# Muc3 Mucin 3, intestinal, Mus musculus

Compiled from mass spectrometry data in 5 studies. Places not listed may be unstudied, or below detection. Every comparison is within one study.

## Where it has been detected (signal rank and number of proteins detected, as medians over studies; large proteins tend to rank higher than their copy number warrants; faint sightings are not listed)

• small intestine epithelium — no. 1400 of 4900 (1 study)
• intestinal crypts — no. 2000 of 4100 (1 study)
• intestine — no. 3100 of 7600 (3 studies, 1900 to 4100)